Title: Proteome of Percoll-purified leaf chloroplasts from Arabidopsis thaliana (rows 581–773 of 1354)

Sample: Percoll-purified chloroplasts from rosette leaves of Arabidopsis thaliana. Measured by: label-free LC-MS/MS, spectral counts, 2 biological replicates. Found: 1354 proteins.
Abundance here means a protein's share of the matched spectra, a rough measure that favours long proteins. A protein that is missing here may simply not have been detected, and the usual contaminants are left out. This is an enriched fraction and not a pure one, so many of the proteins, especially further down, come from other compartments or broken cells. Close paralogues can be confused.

BCAT5 (Branched-chain-amino-acid aminotransferase 5, chloroplastic): 450 ppm, annotated in: plastid and chloroplast; FTSH11 (ATP-dependent zinc metalloprotease FTSH 11, chloroplastic/mitochondrial): 450 ppm, annotated in: mitochondrion and plastid; At5g24690 (Uncharacterized protein At5g24690): 450 ppm; C24_LOCUS24974 (5'-nucleotidase domain-containing protein 4): 450 ppm; CLPT2 (ATP-dependent Clp protease ATP-binding subunit CLPT2, chloroplastic): 450 ppm, annotated in: plastid and chloroplast; PTAC10 (Protein PLASTID TRANSCRIPTIONALLY ACTIVE 10): 450 ppm, annotated in: plastid and chloroplast; ALB4 (ALBINO3-like protein 1, chloroplastic): 450 ppm, annotated in: plastid and chloroplast; PGDH2 (D-3-phosphoglycerate dehydrogenase 2, chloroplastic): 450 ppm, annotated in: plastid and chloroplast; TSA1 (TSK-associating protein 1): 450 ppm, annotated in: endoplasmic reticulum and nucleus; FTSZ2-2 (Cell division protein FtsZ homolog 2-2, chloroplastic): 450 ppm, annotated in: plastid and chloroplast; AT9943_LOCUS19111 (COP9 signalosome complex subunit 3): 450 ppm; SS2 (Starch synthase 2, chloroplastic/amyloplastic): 440 ppm, annotated in: plastid and chloroplast; petD (Cytochrome b6-f complex subunit 4): 440 ppm, annotated in: plastid and chloroplast; FBA8 (Fructose-bisphosphate aldolase 8, cytosolic): 440 ppm, annotated in: cytoplasm and cytosol; F11F8_15 (FAD/NAD(P)-binding oxidoreductase family protein): 440 ppm; AT9943_LOCUS2847 ((thale cress) hypothetical protein): 440 ppm.
AT9943_LOCUS16979 ((thale cress) hypothetical protein): 440 ppm; FKBP18 (Peptidyl-prolyl cis-trans isomerase FKBP18, chloroplastic): 440 ppm, annotated in: plastid and chloroplast; FAP1 (Fatty-acid-binding protein 1): 440 ppm, annotated in: plastid and chloroplast; CURT1C (Protein CURVATURE THYLAKOID 1C, chloroplastic): 440 ppm, annotated in: plastid and chloroplast; WHY3 (Single-stranded DNA-binding protein WHY3, chloroplastic): 440 ppm, annotated in: plastid and chloroplast; GYRBM (DNA gyrase subunit B, mitochondrial): 440 ppm, annotated in: mitochondrion; VHA-B3 (V-type proton ATPase subunit B3): 440 ppm, annotated in: vacuole; HP30-1 (Chloroplastic import inner membrane translocase subunit HP30-1): 440 ppm, annotated in: plastid and chloroplast; SAMC1 (S-adenosylmethionine carrier 1, chloroplastic/mitochondrial): 440 ppm, annotated in: mitochondrion and plastid; At1g49975/F2J10.22 (Uncharacterized protein At1g49975/F2J10.22): 440 ppm; MSR4 (Peptide methionine sulfoxide reductase A4, chloroplastic): 440 ppm, annotated in: plastid and chloroplast; AXX17_At1g48980 ((thale cress) hypothetical protein): 440 ppm; GET3D (ATPase GET3D, chloroplastic): 440 ppm, annotated in: plastid and chloroplast; MPPbeta (Probable mitochondrial-processing peptidase subunit beta, mitochondrial): 440 ppm, annotated in: mitochondrion; CYP97A3 (Protein LUTEIN DEFICIENT 5, chloroplastic): 440 ppm, annotated in: plastid and chloroplast; DIT2-1 (Dicarboxylate transporter 2.1, chloroplastic): 430 ppm, annotated in: plastid and chloroplast.
STR11 (Rhodanese-like domain-containing protein 11, chloroplastic): 430 ppm, annotated in: plastid and chloroplast; At4g24930 (Thylakoid lumenal 17.9 kDa protein, chloroplastic): 430 ppm, annotated in: plastid and chloroplast; EMB1241 (GrpE protein homolog): 430 ppm; AXX17_At1g22490 ((thale cress) hypothetical protein): 430 ppm; A0A654EN39 (Anthranilate phosphoribosyltransferase): 430 ppm; At1g65230 (Transmembrane protein, putative (DUF2358)): 430 ppm; HEMA1 (Glutamyl-tRNA reductase 1, chloroplastic): 430 ppm, annotated in: plastid and chloroplast; AXX17_At4g29890 (glucose-6-phosphate 1-epimerase): 430 ppm; AVP1 (Pyrophosphate-energized vacuolar membrane proton pump 1): 430 ppm, annotated in: vacuole and endosome membrane; MURE (UDP-N-acetylmuramoyl-L-alanyl-D-glutamate--2,6-diaminopimelate ligase MurE homolog, chloroplastic): 430 ppm, annotated in: plastid and chloroplast; At1g35420 (Carboxymethylenebutenolidase homolog): 430 ppm; At2g37500 (Arginine biosynthesis bifunctional protein ArgJ, chloroplastic): 430 ppm, annotated in: plastid and chloroplast; RP1 (Pyruvate, phosphate dikinase regulatory protein 1, chloroplastic): 420 ppm, annotated in: plastid and chloroplast; At5g24490 (30S ribosomal protein): 420 ppm; RPL31 (Large ribosomal subunit protein bL31c): 420 ppm, annotated in: plastid and chloroplast; CORI3 (Cystine lyase CORI3): 420 ppm.
At4g18810 (NAD(P)-binding Rossmann-fold superfamily protein): 420 ppm; HEME1 (Uroporphyrinogen decarboxylase 1, chloroplastic): 420 ppm, annotated in: plastid and chloroplast; ABCC2 (ABC transporter D family member 2, chloroplastic): 420 ppm, annotated in: membrane and plastid; FC2 (Ferrochelatase-2, chloroplastic): 420 ppm, annotated in: plastid and chloroplast; SPP (Stromal processing peptidase, chloroplastic): 410 ppm, annotated in: plastid and chloroplast; RAF1.1 (Rubisco accumulation factor 1.1, chloroplastic): 410 ppm, annotated in: plastid and chloroplast; CEQORH (Chloroplast envelope quinone oxidoreductase homolog): 410 ppm, annotated in: plastid and chloroplast; FLAP1 (FLUCTUATING-LIGHT-ACCLIMATION protein 1, chloroplastic): 410 ppm, annotated in: plastid and chloroplast; UPP (Uracil phosphoribosyltransferase, chloroplastic): 410 ppm, annotated in: plastid and chloroplast; At2g44050 (6,7-dimethyl-8-ribityllumazine synthase, chloroplastic): 400 ppm, annotated in: plastid and chloroplast; EGY1 (Probable zinc metalloprotease EGY1, chloroplastic): 400 ppm, annotated in: plastid and chloroplast; EMB2247 (Valine--tRNA ligase, chloroplastic/mitochondrial 2): 400 ppm, annotated in: plastid and chloroplast; CCB4 (Protein COFACTOR ASSEMBLY OF COMPLEX C SUBUNIT B CCB4, chloroplastic): 400 ppm, annotated in: plastid and chloroplast; DXS (1-deoxy-D-xylulose-5-phosphate synthase, chloroplastic): 400 ppm, annotated in: plastid and chloroplast; SAHH1 (Adenosylhomocysteinase 1): 400 ppm; At5g27390 (Tagatose-6-phosphate ketose/aldose isomerase, putative (Mog1/PsbP/DUF1795-like photosystem II reaction center PsbP family protein)): 400 ppm.
AT9943_LOCUS6759 ((thale cress) hypothetical protein): 400 ppm; F17N18.110 (Uncharacterized protein AT4g13220): 400 ppm; FKBP13 (Peptidyl-prolyl cis-trans isomerase FKBP13, chloroplastic): 400 ppm, annotated in: plastid and chloroplast; PUR5 (Phosphoribosylformylglycinamidine cyclo-ligase, chloroplastic): 400 ppm, annotated in: plastid and chloroplast; IMPL1 (Phosphatase IMPL1, chloroplastic): 400 ppm, annotated in: plastid and chloroplast; COR15A (Protein COLD-REGULATED 15A, chloroplastic): 400 ppm, annotated in: plastid and chloroplast; CLPR4 (ATP-dependent Clp protease proteolytic subunit-related protein 4, chloroplastic): 400 ppm, annotated in: plastid and chloroplast; C24_LOCUS20762 (Uncharacterized protein): 400 ppm; T18D12_110 (Initiation factor 4F subunit (DUF1350)): 400 ppm; COR47 (Dehydrin COR47): 400 ppm; RPL28 (Large ribosomal subunit protein bL28c): 400 ppm, annotated in: plastid and chloroplast; AN1_LOCUS15589 (Uncharacterized protein): 390 ppm; FIP (AT5g02160): 390 ppm; JAL23 (Jacalin-related lectin 23): 390 ppm; OEP64 (Outer envelope protein 64, chloroplastic): 390 ppm, annotated in: plastid and chloroplast; rpoA (DNA-directed RNA polymerase subunit alpha): 390 ppm, annotated in: plastid and chloroplast.
CPN60B3 (Chaperonin 60 subunit beta 3, chloroplastic): 390 ppm, annotated in: plastid and chloroplast; HISN8 (Histidinol dehydrogenase, chloroplastic): 390 ppm, annotated in: plastid and chloroplast; PTAC6 (PLASTID TRANSCRIPTIONALLY ACTIVE protein 6, chloroplastic): 390 ppm, annotated in: plastid and chloroplast; HO1 (Heme oxygenase 1, chloroplastic): 390 ppm, annotated in: plastid and chloroplast; PTAC2 (Pentatricopeptide repeat-containing protein At1g74850, chloroplastic): 390 ppm, annotated in: plastid and chloroplast; GSTL2 (Glutathione S-transferase L2, chloroplastic): 390 ppm, annotated in: plastid and chloroplast; PED1 (3-ketoacyl-CoA thiolase 2, peroxisomal): 380 ppm, annotated in: peroxisome and glyoxysome; MRL1 (Pentatricopeptide repeat-containing protein MRL1, chloroplastic): 380 ppm, annotated in: plastid and chloroplast; ALS (Acetolactate synthase, chloroplastic): 380 ppm, annotated in: plastid and chloroplast; PUR2 (Phosphoribosylamine--glycine ligase, chloroplastic): 380 ppm, annotated in: plastid and chloroplast; At1g73110 (Ribulose bisphosphate carboxylase/oxygenase activase, chloroplastic): 380 ppm; LPA2 (Protein LPA2): 380 ppm, annotated in: plastid and chloroplast; At2g33210 (Chaperonin CPN60-like 1, mitochondrial): 380 ppm, annotated in: mitochondrion; At5g03900 (Uncharacterized protein At5g03900, chloroplastic): 380 ppm, annotated in: plastid and chloroplast; AIM1 (Peroxisomal fatty acid beta-oxidation multifunctional protein AIM1): 380 ppm, annotated in: peroxisome; At3g60810 ((thale cress) hypothetical protein): 380 ppm.
MCA23.20 (AT5g47860/MCA23_20): 380 ppm; P67 (Pentatricopeptide repeat-containing protein At4g16390, chloroplastic): 370 ppm, annotated in: plastid and chloroplast; AT9943_LOCUS21613 (indole-3-glycerol-phosphate synthase): 370 ppm; At5g19370 (Rhodanese-like/PpiC domain-containing protein 12, chloroplastic): 370 ppm, annotated in: plastid and chloroplast; PNSB5 (Photosynthetic NDH subunit of subcomplex B 5, chloroplastic): 370 ppm, annotated in: plastid and chloroplast; CP12-1 (Calvin cycle protein CP12-1, chloroplastic): 370 ppm, annotated in: plastid and chloroplast; HSP90-7 (Endoplasmin homolog): 370 ppm, annotated in: endoplasmic reticulum; At5g59250 (D-xylose-proton symporter-like 3, chloroplastic): 370 ppm, annotated in: plastid and chloroplast; ycf4 (Photosystem I assembly protein Ycf4): 370 ppm, annotated in: plastid and chloroplast; LOS1 (Elongation factor 2): 370 ppm, annotated in: cytoplasm; EMB2761 (Threonine--tRNA ligase, chloroplastic/mitochondrial 2): 370 ppm, annotated in: plastid and chloroplast; LHCA6 (Photosystem I chlorophyll a/b-binding protein 6, chloroplastic): 370 ppm, annotated in: plastid and chloroplast; AN1_LOCUS15811 ((thale cress) hypothetical protein): 370 ppm; AT9943_LOCUS19327 ((thale cress) hypothetical protein): 370 ppm; At2g36835 ((thale cress) hypothetical protein): 370 ppm; NAGK (Acetylglutamate kinase, chloroplastic): 370 ppm, annotated in: plastid and chloroplast.
RBG7 (Glycine-rich RNA-binding protein 7): 370 ppm, annotated in: cytoplasm and nucleus; CBSX2 (CBS domain-containing protein CBSX2, chloroplastic): 370 ppm, annotated in: plastid and chloroplast; ndhO (NAD(P)H-quinone oxidoreductase subunit O, chloroplastic): 360 ppm, annotated in: plastid and chloroplast; PLR1 (Pyridoxal reductase, chloroplastic): 360 ppm, annotated in: plastid and chloroplast; OEP37 (Outer envelope pore protein 37, chloroplastic): 360 ppm, annotated in: plastid and chloroplast; AXX17_At2g17780 (3-hydroxyacyl-[acyl-carrier-protein] dehydratase): 360 ppm; ATAB2 (Protein TAB2 homolog, chloroplastic): 360 ppm, annotated in: plastid and chloroplast; AT9943_LOCUS9372 ((thale cress) hypothetical protein): 360 ppm; AT9943_LOCUS12176 ((thale cress) hypothetical protein): 360 ppm; DHS1 (Phospho-2-dehydro-3-deoxyheptonate aldolase 1, chloroplastic): 360 ppm, annotated in: plastid and chloroplast; RBCS-1B (Ribulose bisphosphate carboxylase small subunit 1B, chloroplastic): 360 ppm, annotated in: plastid and chloroplast; AN1_LOCUS9475 (peptidylprolyl isomerase): 360 ppm; MSRB2 (Peptide methionine sulfoxide reductase B2, chloroplastic): 360 ppm, annotated in: plastid and chloroplast; AXX17_At3g08310 (Elongation factor P (EF-P) family protein): 360 ppm; GC1 (Epimerase family protein SDR39U1 homolog, chloroplastic): 350 ppm, annotated in: plastid and chloroplast; ASA1 (Anthranilate synthase alpha subunit 1, chloroplastic): 350 ppm, annotated in: plastid and chloroplast.
rpl16 (Large ribosomal subunit protein uL16c): 350 ppm, annotated in: plastid and chloroplast; ROQH (NAD(P)-binding Rossmann-fold superfamily protein): 350 ppm; At5g17530 (phosphoglucomutase (alpha-D-glucose-1,6-bisphosphate-dependent)): 350 ppm; DAAT (D-amino-acid transaminase, chloroplastic): 350 ppm, annotated in: plastid and chloroplast; FTSZ1 (Cell division protein FtsZ homolog 1, chloroplastic): 350 ppm, annotated in: plastid and chloroplast; CDSP32 (Thioredoxin-like protein CDSP32, chloroplastic): 350 ppm, annotated in: plastid and chloroplast; CLPP3 (ATP-dependent Clp protease proteolytic subunit 3, chloroplastic): 350 ppm, annotated in: plastid and chloroplast; At2g34810 (Berberine bridge enzyme-like 16): 350 ppm, annotated in: secreted and cell wall; RABA1A (Ras-related protein RABA1a): 350 ppm, annotated in: cell membrane; FOLD4 (Bifunctional protein FolD 4, chloroplastic): 350 ppm, annotated in: plastid and chloroplast; GLYR2 (Glyoxylate/succinic semialdehyde reductase 2, chloroplastic): 350 ppm, annotated in: plastid and chloroplast; SS3 (Starch synthase 3, chloroplastic/amyloplastic): 350 ppm, annotated in: plastid and chloroplast; SQD1 (UDP-sulfoquinovose synthase, chloroplastic): 350 ppm, annotated in: plastid and chloroplast; At1g08110 (Lactoylglutathione lyase): 350 ppm; BLP3 (AT3g56130/F18O21_90): 350 ppm; RAF1.2 (Rubisco accumulation factor 1.2, chloroplastic): 350 ppm, annotated in: plastid and chloroplast.
ABCI8 (Iron-sulfur cluster assembly SufBD family protein ABCI8, chloroplastic): 350 ppm, annotated in: plastid and chloroplast; At2g05310 (Expressed protein): 340 ppm; ycf2-A (Protein Ycf2): 340 ppm, annotated in: plastid and chloroplast; FTSZ2-1 (Cell division protein FtsZ homolog 2-1, chloroplastic): 340 ppm, annotated in: plastid and chloroplast; T8L23.23 (Uncharacterized protein T8L23.23): 340 ppm; PTAC14 (Protein PLASTID TRANSCRIPTIONALLY ACTIVE 14): 340 ppm, annotated in: plastid and chloroplast; AXX17_At3g50660 (Transmembrane protein): 340 ppm; AT9943_LOCUS17149 ((thale cress) hypothetical protein): 330 ppm; OVA1 (Methionine--tRNA ligase, chloroplastic/mitochondrial): 330 ppm, annotated in: plastid and chloroplast; AN1_LOCUS17888 (AB hydrolase-1 domain-containing protein): 330 ppm; VTE4 (Tocopherol O-methyltransferase, chloroplastic): 330 ppm, annotated in: plastid and chloroplast; MAP1B (Methionine aminopeptidase 1B, chloroplastic): 330 ppm, annotated in: plastid and chloroplast; rps11 (Small ribosomal subunit protein uS11c): 330 ppm, annotated in: plastid and chloroplast; At2g41040 (Uncharacterized methyltransferase At2g41040, chloroplastic): 330 ppm, annotated in: plastid and chloroplast; ARASP2 (Probable membrane metalloprotease ARASP2, chloroplastic): 330 ppm, annotated in: plastid and chloroplast; AN1_LOCUS5446 ((thale cress) hypothetical protein): 330 ppm.
PAP4 (Probable plastid-lipid-associated protein 4, chloroplastic): 330 ppm, annotated in: plastid and chloroplast; LHCB4.3 (Chlorophyll a-b binding protein CP29.3, chloroplastic): 330 ppm, annotated in: plastid and chloroplast; LPD1 (Dihydrolipoyl dehydrogenase 1, mitochondrial): 330 ppm, annotated in: mitochondrion; At2g44920 (Thylakoid lumenal 15 kDa protein 1, chloroplastic): 330 ppm, annotated in: plastid and chloroplast; At4g39970 (Haloacid dehalogenase-like hydrolase domain-containing protein At4g39970): 330 ppm, annotated in: plastid and chloroplast; AOC4 (Allene oxide cyclase 4, chloroplastic): 330 ppm, annotated in: plastid and chloroplast; At2g37690 (phosphoribosylaminoimidazole carboxylase): 330 ppm; COG0212 (5-formyltetrahydrofolate cyclo-ligase-like protein COG0212): 330 ppm, annotated in: plastid and chloroplast; CGS1 (Cystathionine gamma-synthase 1, chloroplastic): 330 ppm, annotated in: plastid and chloroplast; NDPK2 (Nucleoside diphosphate kinase II, chloroplastic): 330 ppm, annotated in: plastid and chloroplast; At5g52410 (Oxidoreductase/transition metal ion-binding protein): 330 ppm; CJD1 (Protein CHLOROPLAST J-LIKE DOMAIN 1, chloroplastic): 330 ppm, annotated in: plastid and chloroplast; CLPR2 (ATP-dependent Clp protease proteolytic subunit-related protein 2, chloroplastic): 330 ppm, annotated in: plastid and chloroplast; rpoC1 (DNA-directed RNA polymerase subunit beta'): 320 ppm, annotated in: plastid and chloroplast; C24_LOCUS17554 (HpcH/HpaI aldolase/citrate lyase domain-containing protein): 320 ppm; rps19 (Small ribosomal subunit protein uS19c): 320 ppm, annotated in: plastid and chloroplast.
PSY1 (Phytoene synthase 1, chloroplastic): 320 ppm, annotated in: plastid and chloroplast; ASA2 (Anthranilate synthase alpha subunit 2, chloroplastic): 320 ppm, annotated in: plastid and chloroplast; C24_LOCUS23364 (DUF1995 domain-containing protein): 320 ppm; PYR4 (Dihydroorotase, mitochondrial): 320 ppm, annotated in: mitochondrion; FTRA1 (Ferredoxin-thioredoxin reductase subunit A1, chloroplastic): 320 ppm, annotated in: plastid and chloroplast; rps8 (Small ribosomal subunit protein uS8c): 320 ppm, annotated in: plastid and chloroplast; PIFI (Protein POST-ILLUMINATION CHLOROPHYLL FLUORESCENCE INCREASE, chloroplastic): 320 ppm, annotated in: plastid and chloroplast; FLN1 (Fructokinase-like 1, chloroplastic): 320 ppm, annotated in: plastid and chloroplast; ABCI6 (ABC transporter I family member 6, chloroplastic): 310 ppm, annotated in: plastid and chloroplast; At3g01660 (At3g01660): 310 ppm; HCF101 (Fe-S cluster assembly factor HCF101, chloroplastic): 310 ppm, annotated in: plastid and chloroplast; rpl23-A (Large ribosomal subunit protein uL23cz/uL23cy): 310 ppm, annotated in: plastid and chloroplast; RIBA2 (Monofunctional riboflavin biosynthesis protein RIBA 2, chloroplastic): 310 ppm, annotated in: plastid and chloroplast; At5g46580 (Pentatricopeptide repeat-containing protein At5g46580, chloroplastic): 310 ppm, annotated in: plastid and chloroplast; PTC52 (Protochlorophyllide-dependent translocon component 52, chloroplastic): 310 ppm, annotated in: plastid and chloroplast; TH1 (Thiamine biosynthetic bifunctional enzyme TH1, chloroplastic): 310 ppm, annotated in: plastid and chloroplast.
At4g33760 (Aspartate--tRNA ligase, chloroplastic/mitochondrial): 310 ppm, annotated in: plastid and chloroplast.